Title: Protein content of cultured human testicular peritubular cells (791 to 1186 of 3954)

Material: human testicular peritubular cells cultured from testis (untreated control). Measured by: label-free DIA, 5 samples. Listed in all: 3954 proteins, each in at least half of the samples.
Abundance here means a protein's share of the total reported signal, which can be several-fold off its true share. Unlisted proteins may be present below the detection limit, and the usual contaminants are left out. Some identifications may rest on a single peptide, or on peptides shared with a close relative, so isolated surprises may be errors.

HLA-C (HLA class I histocompatibility antigen, C alpha chain): 0.02%; IKBIP (Inhibitor of nuclear factor kappa-B kinase-interacting protein): 0.02%; NAP1L4 (Nucleosome assembly protein 1-like 4): 0.02%; EIF4B (Eukaryotic translation initiation factor 4B): 0.02%; VPS35 (Vacuolar protein sorting-associated protein 35): 0.02%; SNX3 (Sorting nexin-3): 0.02%; LIMA1 (LIM domain and actin-binding protein 1): 0.02%; RPS29 (Small ribosomal subunit protein uS14): 0.02%; GDI1 (Rab GDP dissociation inhibitor alpha): 0.02%; NSDHL (Sterol-4-alpha-carboxylate 3-dehydrogenase, decarboxylating): 0.02%; HMGB1P1/HMGB1/HMGB2 (High mobility group protein B1-like 1): 0.02%; KIF5B (Kinesin-1 heavy chain): 0.02%; UQCRC2 (Cytochrome b-c1 complex subunit 2, mitochondrial): 0.02%; ERO1A (ERO1-like protein alpha): 0.02%; TXNDC12 (Thioredoxin domain-containing protein 12): 0.02%.
NDRG1 (Protein NDRG1): 0.019%; DLD (Dihydrolipoyl dehydrogenase, mitochondrial): 0.019%; LGMN (Legumain): 0.019%; OXCT1/OXCT2 (Succinyl-CoA:3-ketoacid coenzyme A transferase 1, mitochondrial): 0.019%; COX5A (Cytochrome c oxidase subunit 5A, mitochondrial): 0.019%; EIF4A2 (Eukaryotic initiation factor 4A-II): 0.019%; UGGT1 (UDP-glucose:glycoprotein glucosyltransferase 1): 0.019%; MAP1B (Microtubule-associated protein 1B): 0.019%; HM13 (Signal peptide peptidase): 0.019%; CAST (Calpastatin): 0.019%; STX12 (Syntaxin-12): 0.019%; HNRNPUL2 (Heterogeneous nuclear ribonucleoprotein U-like protein 2): 0.019%; PPA1 (Inorganic pyrophosphatase): 0.019%; FIS1 (Mitochondrial fission 1 protein): 0.019%; TIMP1 (Metalloproteinase inhibitor 1): 0.019%.
EHD2 (EH domain-containing protein 2): 0.019%; DYNC1I2 (Cytoplasmic dynein 1 intermediate chain 2): 0.019%; LRPPRC (Leucine-rich PPR motif-containing protein, mitochondrial): 0.019%; ATG13 (Autophagy-related protein 13): 0.019%; TOR1AIP1/TOR1AIP2 (Torsin-1A-interacting protein 1): 0.019%; SNRNP70 (U1 small nuclear ribonucleoprotein 70 kDa): 0.019%; ADRM1 (Proteasomal ubiquitin receptor ADRM1): 0.019%; COX6B1 (Cytochrome c oxidase subunit 6B1): 0.019%; ME1 (NADP-dependent malic enzyme): 0.019%; DCTN2 (Dynactin subunit 2): 0.019%; PDHB (Pyruvate dehydrogenase E1 component subunit beta, mitochondrial): 0.019%; LACTB (Serine beta-lactamase-like protein LACTB, mitochondrial): 0.019%; EXOC1 (Exocyst complex component 1): 0.019%; EIF3I (Eukaryotic translation initiation factor 3 subunit I): 0.019%; SNU13 (NHP2-like protein 1): 0.019%.
OSTC (Oligosaccharyltransferase complex subunit OSTC): 0.019%; RUVBL1 (RuvB-like 1): 0.019%; RPS15 (Small ribosomal subunit protein uS19): 0.019%; TMT1A (Thiol S-methyltransferase TMT1A): 0.019%; U2AF2 (Splicing factor U2AF 65 kDa subunit): 0.019%; CHCHD2/CHCHD2P9 (Coiled-coil-helix-coiled-coil-helix domain-containing protein 2): 0.019%; SH3GL2/SH3GL1 (Endophilin-A1): 0.019%; PRKAR1A (cAMP-dependent protein kinase type I-alpha regulatory subunit): 0.019%; AHCY (Adenosylhomocysteinase): 0.018%; AP3S1 (AP-3 complex subunit sigma-1): 0.018%; HNRNPUL1 (Heterogeneous nuclear ribonucleoprotein U-like protein 1): 0.018%; H2AZ1/H2AZ2 (Histone H2A.Z): 0.018%; ALDH4A1 (Delta-1-pyrroline-5-carboxylate dehydrogenase, mitochondrial): 0.018%; GAA (Lysosomal alpha-glucosidase): 0.018%; SNX17 (Sorting nexin-17): 0.018%.
AK2 (Adenylate kinase 2, mitochondrial): 0.018%; NAPA (Alpha-soluble NSF attachment protein): 0.018%; FUBP1 (Far upstream element-binding protein 1): 0.018%; EHD1/EHD3 (EH domain-containing protein 1): 0.018%; GM2A (Ganglioside GM2 activator): 0.018%; BDH2 (Dehydrogenase/reductase SDR family member 6): 0.018%; HNRNPA0 (Heterogeneous nuclear ribonucleoprotein A0): 0.018%; PRMT1 (Protein arginine N-methyltransferase 1): 0.018%; ESYT1 (Extended synaptotagmin-1): 0.018%; UQCRFS1P1/UQCRFS1 (Putative cytochrome b-c1 complex subunit Rieske-like protein 1): 0.018%; VPS29 (Vacuolar protein sorting-associated protein 29): 0.018%; TMOD3 (Tropomodulin-3): 0.018%; PDIA5 (Protein disulfide-isomerase A5): 0.018%; SRSF7 (Serine/arginine-rich splicing factor 7): 0.018%; FBN1 (Fibrillin-1): 0.018%.
CTSK (Cathepsin K): 0.018%; DDAH2 (Putative hydrolase DDAH2): 0.018%; ACOT7 (Cytosolic acyl coenzyme A thioester hydrolase): 0.018%; SH2D4A (SH2 domain-containing protein 4A): 0.018%; FLOT1 (Flotillin-1): 0.018%; PALM2AKAP2 (PALM2-AKAP2 fusion protein): 0.018%; ALDH6A1 (Methylmalonate-semialdehyde/malonate-semialdehyde dehydrogenase [acylating], mitochondrial): 0.018%; DNAJA2 (DnaJ homolog subfamily A member 2): 0.018%; ETF1 (Eukaryotic peptide chain release factor subunit 1): 0.018%; TMX3 (Protein disulfide-isomerase TMX3): 0.018%; NDUFB11 (NADH dehydrogenase [ubiquinone] 1 beta subcomplex subunit 11, mitochondrial): 0.018%; FLOT2 (Flotillin-2): 0.018%; BZW1 (eIF5-mimic protein 2): 0.018%; GLG1 (Golgi apparatus protein 1): 0.018%; ALDH18A1 (Delta-1-pyrroline-5-carboxylate synthase): 0.018%.
ATP2B4/ATP2B1 (Plasma membrane calcium-transporting ATPase 4): 0.018%; VARS1 (Valine--tRNA ligase): 0.018%; UBE2M (NEDD8-conjugating enzyme Ubc12): 0.018%; APPL2 (DCC-interacting protein 13-beta): 0.018%; SEC62 (Translocation protein SEC62): 0.018%; RPS24 (Small ribosomal subunit protein eS24): 0.018%; AP2S1 (AP-2 complex subunit sigma): 0.017%; SSB (Lupus La protein): 0.017%; SFXN1 (Sideroflexin-1): 0.017%; DDX4/DDX3Y/DDX3X (Probable ATP-dependent RNA helicase DDX4): 0.017%; SF3B6 (Splicing factor 3B subunit 6): 0.017%; DYNLL1/DYNLL2 (Dynein light chain 1, cytoplasmic): 0.017%; TSN (Translin): 0.017%; EIF3L (Eukaryotic translation initiation factor 3 subunit L): 0.017%; UBXN4 (UBX domain-containing protein 4): 0.017%.
COLGALT1 (Procollagen galactosyltransferase 1): 0.017%; TMED10 (Transmembrane emp24 domain-containing protein 10): 0.017%; PSME2 (Proteasome activator complex subunit 2): 0.017%; SRSF9 (Serine/arginine-rich splicing factor 9): 0.017%; GPD2 (Glycerol-3-phosphate dehydrogenase, mitochondrial): 0.017%; APC2 (Adenomatous polyposis coli protein 2): 0.017%; APEH (Acylamino-acid-releasing enzyme): 0.017%; RTCB (RNA-splicing ligase RtcB homolog): 0.017%; SRPRB (Signal recognition particle receptor subunit beta): 0.017%; GNAI3 (Guanine nucleotide-binding protein G(i) subunit alpha-3): 0.017%; PSMD4/PIPSL (26S proteasome non-ATPase regulatory subunit 4): 0.017%; PPM1G (Protein phosphatase 1G): 0.017%; EIF3E (Eukaryotic translation initiation factor 3 subunit E): 0.017%; PSMB7 (Proteasome subunit beta type-7): 0.017%; BLM (RecQ-like DNA helicase BLM): 0.017%.
LUC7L/LUC7L2 (Putative RNA-binding protein Luc7-like 1): 0.017%; PPP1R14B (Protein phosphatase 1 regulatory subunit 14B): 0.017%; PAICS (Bifunctional phosphoribosylaminoimidazole carboxylase/phosphoribosylaminoimidazole succinocarboxamide synthetase): 0.017%; ALDOC (Fructose-bisphosphate aldolase C): 0.017%; OGDH (2-oxoglutarate dehydrogenase complex component E1): 0.017%; RAB2A/RAB2B (Ras-related protein Rab-2A): 0.017%; CTSC (Dipeptidyl peptidase 1): 0.017%; SNX9 (Sorting nexin-9): 0.017%; PARVB/PARVA (Beta-parvin): 0.017%; NUDT5 (ADP-sugar pyrophosphatase): 0.016%; CNP (2',3'-cyclic-nucleotide 3'-phosphodiesterase): 0.016%; LAP3 (Cytosol aminopeptidase): 0.016%; ZRANB2 (Zinc finger Ran-binding domain-containing protein 2): 0.016%; PDLIM2 (PDZ and LIM domain protein 2): 0.016%; SQOR (Sulfide:quinone oxidoreductase, mitochondrial): 0.016%.
C1orf198 (Uncharacterized protein C1orf198): 0.016%; TWF2 (Twinfilin-2): 0.016%; VAMP3/VAMP2 (Vesicle-associated membrane protein 3): 0.016%; GYG1 (Glycogenin-1): 0.016%; NDUFV2 (NADH dehydrogenase [ubiquinone] flavoprotein 2, mitochondrial): 0.016%; GPX1 (Glutathione peroxidase 1): 0.016%; RAB13 (Ras-related protein Rab-13): 0.016%; PAFAH1B1 (Platelet-activating factor acetylhydrolase IB subunit beta): 0.016%; PSMC3 (26S proteasome regulatory subunit 6A): 0.016%; CSE1L (Exportin-2): 0.016%; BIN1 (Myc box-dependent-interacting protein 1): 0.016%; LMF2 (Lipase maturation factor 2): 0.016%; PSMB2 (Proteasome subunit beta type-2): 0.016%; DAZAP1 (DAZ-associated protein 1): 0.016%; NDUFA5 (NADH dehydrogenase [ubiquinone] 1 alpha subcomplex subunit 5): 0.016%.
GALNT2 (Polypeptide N-acetylgalactosaminyltransferase 2): 0.016%; SNRPB2/SNRPA (U2 small nuclear ribonucleoprotein B''): 0.016%; UBE2I (SUMO-conjugating enzyme UBC9): 0.016%; FOXK1 (Forkhead box protein K1): 0.016%; HSDL2 (Hydroxysteroid dehydrogenase-like protein 2): 0.016%; ADH1B/ADH4 (All-trans-retinol dehydrogenase [NAD(+)] ADH1B): 0.016%; SRP9 (Signal recognition particle 9 kDa protein): 0.016%; ATP6V1G1 (V-type proton ATPase subunit G 1): 0.016%; MARS1 (Methionine--tRNA ligase, cytoplasmic): 0.016%; RPS10P5/RPS10 (Putative ribosomal protein eS10-like): 0.016%; C1QBP (Complement component 1 Q subcomponent-binding protein, mitochondrial): 0.016%; TNS1 (Tensin-1): 0.016%; FABP3 (Fatty acid-binding protein, heart): 0.016%; KCTD12/KCTD16 (BTB/POZ domain-containing protein KCTD12): 0.016%; EIF2S2 (Eukaryotic translation initiation factor 2 subunit 2): 0.016%.
ELOC (Elongin-C): 0.016%; PSMD14 (26S proteasome non-ATPase regulatory subunit 14): 0.016%; BAX (Apoptosis regulator BAX): 0.016%; MESD (LRP chaperone MESD): 0.016%; MYADM (Myeloid-associated differentiation marker): 0.016%; SARS1 (Serine--tRNA ligase, cytoplasmic): 0.015%; WDFY1 (WD repeat and FYVE domain-containing protein 1): 0.015%; ARPC2 (Actin-related protein 2/3 complex subunit 2): 0.015%; NUCB2 (Nucleobindin-2): 0.015%; SEC24D (Protein transport protein Sec24D): 0.015%; COPS3 (COP9 signalosome complex subunit 3): 0.015%; TUBB3 (Tubulin beta-3 chain): 0.015%; DDX1 (ATP-dependent RNA helicase DDX1): 0.015%; PAWR (PRKC apoptosis WT1 regulator protein): 0.015%; RPS27L (Ribosomal protein eS27-like): 0.015%.
LANCL1 (Glutathione S-transferase LANCL1): 0.015%; GLMP (Glycosylated lysosomal membrane protein): 0.015%; ACOT9 (Acyl-coenzyme A thioesterase 9, mitochondrial): 0.015%; EML4 (Echinoderm microtubule-associated protein-like 4): 0.015%; UBE2V1 (Ubiquitin-conjugating enzyme E2 variant 1): 0.015%; LAMTOR3 (Ragulator complex protein LAMTOR3): 0.015%; TMPO (Lamina-associated polypeptide 2, isoform alpha): 0.015%; SH3GLB1 (Endophilin-B1): 0.015%; NANS (N-acetylneuraminate-9-phosphate synthase): 0.015%; PSMC4 (26S proteasome regulatory subunit 6B): 0.015%; UQCRB (Cytochrome b-c1 complex subunit 7): 0.015%; PPP2R2A (Serine/threonine-protein phosphatase 2A 55 kDa regulatory subunit B alpha isoform): 0.015%; STT3B (Dolichyl-diphosphooligosaccharide--protein glycosyltransferase subunit STT3B): 0.015%; PRKACB/PRKACA (cAMP-dependent protein kinase catalytic subunit beta): 0.015%; SEC63 (Translocation protein SEC63 homolog): 0.015%.
ATP1B3 (Sodium/potassium-transporting ATPase subunit beta-3): 0.015%; ASL (Argininosuccinate lyase): 0.015%; AKR1A1 (Aldo-keto reductase family 1 member A1): 0.015%; AHSA1 (Activator of 90 kDa heat shock protein ATPase homolog 1): 0.015%; USO1 (General vesicular transport factor p115): 0.015%; HARS1/HARS2 (Histidine--tRNA ligase, cytoplasmic): 0.015%; SNX1/SNX2 (Sorting nexin-1): 0.015%; FAM120A (Constitutive coactivator of PPAR-gamma-like protein 1): 0.015%; SEC13 (Protein SEC13 homolog): 0.015%; EIF5B (Eukaryotic translation initiation factor 5B): 0.015%; TNKS1BP1 (182 kDa tankyrase-1-binding protein): 0.015%; LARS1 (Leucine--tRNA ligase, cytoplasmic): 0.015%; EIF3H (Eukaryotic translation initiation factor 3 subunit H): 0.015%; HSPH1 (Heat shock protein 105 kDa): 0.015%; IDH3A (Isocitrate dehydrogenase [NAD] subunit alpha, mitochondrial): 0.015%.
GET3 (ATPase GET3): 0.015%; EIF3G (Eukaryotic translation initiation factor 3 subunit G): 0.015%; GNPDA1/GNPDA2 (Glucosamine-6-phosphate deaminase 1): 0.015%; GNA11 (Guanine nucleotide-binding protein subunit alpha-11): 0.015%; GATD3 (Glutamine amidotransferase-like class 1 domain-containing protein 3, mitochondrial): 0.015%; TMED2 (Transmembrane emp24 domain-containing protein 2): 0.014%; PSMB5 (Proteasome subunit beta type-5): 0.014%; GNAS (Guanine nucleotide-binding protein G(s) subunit alpha isoforms XLas): 0.014%; PSMD11 (26S proteasome non-ATPase regulatory subunit 11): 0.014%; FXR1/FXR2 (RNA-binding protein FXR1): 0.014%; ACOT1/ACOT2 (Acyl-coenzyme A thioesterase 1): 0.014%; SNRNP200 (U5 small nuclear ribonucleoprotein 200 kDa helicase): 0.014%; EIF3A (Eukaryotic translation initiation factor 3 subunit A): 0.014%; AP1B1 (AP-1 complex subunit beta-1): 0.014%; PSMD6 (26S proteasome non-ATPase regulatory subunit 6): 0.014%.
LETM1 (Mitochondrial proton/calcium exchanger protein): 0.014%; RTN3 (Reticulon-3): 0.014%; SCCPDH (Saccharopine dehydrogenase-like oxidoreductase): 0.014%; PAK2 (Serine/threonine-protein kinase PAK 2): 0.014%; GFPT1 (Glutamine--fructose-6-phosphate aminotransferase [isomerizing] 1): 0.014%; CASP3 (Caspase-3): 0.014%; CARS1 (Cysteine--tRNA ligase, cytoplasmic): 0.014%; DYNC1LI2 (Cytoplasmic dynein 1 light intermediate chain 2): 0.014%; P3H3 (Prolyl 3-hydroxylase 3): 0.014%; SERBP1 (SERPINE1 mRNA-binding protein 1): 0.014%; ARPC1A (Actin-related protein 2/3 complex subunit 1A): 0.014%; HSD17B10 (3-hydroxyacyl-CoA dehydrogenase type-2): 0.014%; ITGA5 (Integrin alpha-5): 0.014%; ACAA2 (3-ketoacyl-CoA thiolase, mitochondrial): 0.014%; UCHL3 (Ubiquitin carboxyl-terminal hydrolase isozyme L3): 0.014%.
LONP1 (Lon protease homolog, mitochondrial): 0.014%; CTBP2/CTBP1 (C-terminal-binding protein 2): 0.014%; SLC1A5 (Neutral amino acid transporter B(0)): 0.014%; TMED5 (Transmembrane emp24 domain-containing protein 5): 0.014%; AP3B2/AP3B1 (AP-3 complex subunit beta-2): 0.014%; IGF2R (Cation-independent mannose-6-phosphate receptor): 0.014%; EHD3/EHD4 (EH domain-containing protein 3): 0.014%; EIF3B (Eukaryotic translation initiation factor 3 subunit B): 0.014%; PCMT1 (Protein-L-isoaspartate(D-aspartate) O-methyltransferase): 0.014%; SUMF1 (Formylglycine-generating enzyme): 0.014%; SRRM2 (Serine/arginine repetitive matrix protein 2): 0.014%; SDCBP (Syntenin-1): 0.014%; TCEA2/TCEA1 (Transcription elongation factor A protein 2): 0.014%; PSMD3 (26S proteasome non-ATPase regulatory subunit 3): 0.014%; DYNLRB1 (Dynein light chain roadblock-type 1): 0.014%.
RFTN1 (Raftlin): 0.014%; THRAP3 (Thyroid hormone receptor-associated protein 3): 0.014%; PSMD1 (26S proteasome non-ATPase regulatory subunit 1): 0.014%; NAGK (N-acetyl-D-glucosamine kinase): 0.013%; CMBL (Carboxymethylenebutenolidase homolog): 0.013%; ALDH7A1 (Alpha-aminoadipic semialdehyde dehydrogenase): 0.013%; DPM3 (Dolichol-phosphate mannosyltransferase subunit 3): 0.013%; NFIB (Nuclear factor 1 B-type): 0.013%; PIP4K2A (Phosphatidylinositol 5-phosphate 4-kinase type-2 alpha): 0.013%; IFITM3/IFITM2/IFITM1 (Interferon-induced transmembrane protein 3): 0.013%; PPP1R12A (Protein phosphatase 1 regulatory subunit 12A): 0.013%; EIF2AK2 (Interferon-induced, double-stranded RNA-activated protein kinase): 0.013%; COPS5 (COP9 signalosome complex subunit 5): 0.013%; PTGFRN (Prostaglandin F2 receptor negative regulator): 0.013%; SIGMAR1 (Sigma non-opioid intracellular receptor 1): 0.013%.
DPP3 (Dipeptidyl peptidase 3): 0.013%; CSDE1 (Cold shock domain-containing protein E1): 0.013%; SLC35F6 (Solute carrier family 35 member F6): 0.013%; REEP5 (Receptor expression-enhancing protein 5): 0.013%; EML5 (Echinoderm microtubule-associated protein-like 5): 0.013%; RBM14 (RNA-binding protein 14): 0.013%; FUBP3 (Far upstream element-binding protein 3): 0.013%; OTUB1 (Ubiquitin thioesterase OTUB1): 0.013%; TRA2B (Transformer-2 protein homolog beta): 0.013%; SFXN3 (Sideroflexin-3): 0.013%; LIMS1 (LIM and senescent cell antigen-like-containing domain protein 1): 0.013%; UAP1/UAP1L1 (UDP-N-acetylhexosamine pyrophosphorylase): 0.013%; ARMCX3 (Armadillo repeat-containing X-linked protein 3): 0.013%; ALDH1B1/ALDH1A3 (Aldehyde dehydrogenase X, mitochondrial): 0.013%; PGM3 (Phosphoacetylglucosamine mutase): 0.013%.
DTYMK (Thymidylate kinase): 0.013%; QARS1 (Glutamine--tRNA ligase): 0.013%; ALDH1A1 (Aldehyde dehydrogenase 1A1): 0.013%; BUB3 (Mitotic checkpoint protein BUB3): 0.013%; RSL1D1 (Ribosomal L1 domain-containing protein 1): 0.013%; AIMP1 (Aminoacyl tRNA synthase complex-interacting multifunctional protein 1): 0.013%; RPL39/RPL39P5 (Large ribosomal subunit protein eL39): 0.013%; CCT6B (T-complex protein 1 subunit zeta-2): 0.013%; ATOX1 (Copper transport protein ATOX1): 0.013%; IVD (Isovaleryl-CoA dehydrogenase, mitochondrial): 0.013%; MAPK3 (Mitogen-activated protein kinase 3): 0.013%; ERLIN1 (Erlin-1): 0.013%; CBX1 (Chromobox protein homolog 1): 0.013%; TPR (Nucleoprotein TPR): 0.013%; TMED7 (Transmembrane emp24 domain-containing protein 7): 0.013%.
PON2 (Serum paraoxonase/arylesterase 2): 0.013%; MAP1A (Microtubule-associated protein 1A): 0.013%; STRAP (Serine-threonine kinase receptor-associated protein): 0.013%; TMEM106B (Transmembrane protein 106B): 0.013%; ARF5 (ADP-ribosylation factor 5): 0.013%; HMGCL (Hydroxymethylglutaryl-CoA lyase, mitochondrial): 0.013%; PDLIM1 (PDZ and LIM domain protein 1): 0.013%; HLA-G (HLA class I histocompatibility antigen, alpha chain G): 0.013%; DLAT (Dihydrolipoyllysine-residue acetyltransferase component of pyruvate dehydrogenase complex, mitochondrial): 0.013%; SDHB (Succinate dehydrogenase [ubiquinone] iron-sulfur subunit, mitochondrial): 0.012%; ACSL3 (Fatty acid CoA ligase Acsl3): 0.012%; CCDC124 (Coiled-coil domain-containing protein 124): 0.012%; PPP3CB/PPP3CC/PPP3CA (Serine/threonine-protein phosphatase 2B catalytic subunit beta isoform): 0.012%; TARDBP (TAR DNA-binding protein 43): 0.012%; CYB5R1 (NADH-cytochrome b5 reductase 1): 0.012%.
SUCLA2 (Succinate--CoA ligase [ADP-forming] subunit beta, mitochondrial): 0.012%; PTRHD1 (Putative peptidyl-tRNA hydrolase PTRHD1): 0.012%; CACYBP (Calcyclin-binding protein): 0.012%; DBNL (Drebrin-like protein): 0.012%; ARL8A (ADP-ribosylation factor-like protein 8A): 0.012%; KLC4/KLC1/KLC2 (Kinesin light chain 4): 0.012%; FARSB (Phenylalanine--tRNA ligase beta subunit): 0.012%; LSM2 (U6 snRNA-associated Sm-like protein LSm2): 0.012%; EIF4E (Eukaryotic translation initiation factor 4E): 0.012%; UBE2L5/UBE2L3 (Ubiquitin-conjugating enzyme E2 L5): 0.012%; NAE1 (NEDD8-activating enzyme E1 regulatory subunit): 0.012%; NRAS (GTPase NRas): 0.012%; SNX6 (Sorting nexin-6): 0.012%; TMEM205 (Transmembrane protein 205): 0.012%; DCTN1 (Dynactin subunit 1): 0.012%.
TRIM28 (Transcription intermediary factor 1-beta): 0.012%; IDH2 (Isocitrate dehydrogenase [NADP], mitochondrial): 0.012%; PDCD4 (Programmed cell death protein 4): 0.012%; RECQL (ATP-dependent DNA helicase Q1): 0.012%; CCDC71 (Coiled-coil domain-containing protein 71): 0.012%; CLDN11 (Claudin-11): 0.012%; NUDT4B/NUDT4 (Diphosphoinositol polyphosphate phosphohydrolase NUDT4B): 0.012%; NDUFB10 (NADH dehydrogenase [ubiquinone] 1 beta subcomplex subunit 10): 0.012%; BLVRB (Flavin reductase (NADPH)): 0.012%; NCLN (BOS complex subunit NCLN): 0.012%; PCOLCE (Procollagen C-endopeptidase enhancer 1): 0.012%; CRYZ (Quinone oxidoreductase): 0.012%; PRPF19 (Pre-mRNA-processing factor 19): 0.012%; CRIP2 (Cysteine-rich protein 2): 0.012%; CPSF6 (Cleavage and polyadenylation specificity factor subunit 6): 0.012%.
IARS2 (Isoleucine--tRNA ligase, mitochondrial): 0.012%; EIF5 (Eukaryotic translation initiation factor 5): 0.012%; NDUFS1 (NADH-ubiquinone oxidoreductase 75 kDa subunit, mitochondrial): 0.012%; PFDN1 (Prefoldin subunit 1): 0.012%; ARPC5L (Actin-related protein 2/3 complex subunit 5-like protein): 0.012%; ATP6V1H (V-type proton ATPase subunit H): 0.012%; APOL2 (Apolipoprotein L2): 0.012%; YKT6 (Synaptobrevin homolog YKT6): 0.012%; ATP6V0A1 (V-type proton ATPase 116 kDa subunit a 1): 0.012%; S100A16 (Protein S100-A16): 0.012%; PLOD2 (Procollagen-lysine,2-oxoglutarate 5-dioxygenase 2): 0.012%; PAPSS1 (Bifunctional 3'-phosphoadenosine 5'-phosphosulfate synthase 1): 0.012%; SUMF2 (Inactive C-alpha-formylglycine-generating enzyme 2): 0.012%; WNK1 (Serine/threonine-protein kinase WNK1): 0.012%; GSPT2/GSPT1 (Eukaryotic peptide chain release factor GTP-binding subunit ERF3B): 0.012%.
PSMB9 (Proteasome subunit beta type-9): 0.012%; MOV10 (Helicase MOV-10): 0.012%; LYPLA1 (Acyl-protein thioesterase 1): 0.012%; RBBP4 (Histone-binding protein RBBP4): 0.012%; AP1M1 (AP-1 complex subunit mu-1): 0.012%; ENO3 (Beta-enolase): 0.012%; PREB (Guanine nucleotide-exchange factor SEC12): 0.012%; TGOLN2 (Trans-Golgi network integral membrane protein 2): 0.012%; ABHD14B (Putative protein-lysine deacylase ABHD14B): 0.012%; MGARP (Protein MGARP): 0.012%; OPTN (Optineurin): 0.012%; MTMR11 (Myotubularin-related protein 11): 0.012%; SF3B3 (Splicing factor 3B subunit 3): 0.012%; RBM39 (RNA-binding protein 39): 0.012%; AIFM1 (Apoptosis-inducing factor 1, mitochondrial): 0.012%.
TPP1 (Tripeptidyl-peptidase 1): 0.012%; HMGCS1 (Hydroxymethylglutaryl-CoA synthase, cytoplasmic): 0.012%; DHCR24 (Delta(24)-sterol reductase): 0.012%; SLC3A2 (Amino acid transporter heavy chain SLC3A2): 0.012%; NDUFA11 (NADH dehydrogenase [ubiquinone] 1 alpha subcomplex subunit 11): 0.012%; ITM2B (Integral membrane protein 2B): 0.012%; DCN (Decorin): 0.012%; NOMO2/NOMO3/NOMO1 (BOS complex subunit NOMO2): 0.012%; GMFB (Glia maturation factor beta): 0.012%; FKBP7 (Peptidyl-prolyl cis-trans isomerase FKBP7): 0.012%; FAM3C (Protein FAM3C): 0.012%; SLC35B2 (Adenosine 3'-phospho 5'-phosphosulfate transporter 1): 0.011%; CD99 (CD99 antigen): 0.011%; NCSTN (Nicastrin): 0.011%; GSR (Glutathione reductase, mitochondrial): 0.011%.
QPRT (Nicotinate-nucleotide pyrophosphorylase [carboxylating]): 0.011%; DHRS7 (Dehydrogenase/reductase SDR family member 7): 0.011%; SMS (Spermine synthase): 0.011%; OAT (Ornithine aminotransferase, mitochondrial): 0.011%; SVIL (Supervillin): 0.011%; LMCD1 (LIM and cysteine-rich domains protein 1): 0.011%.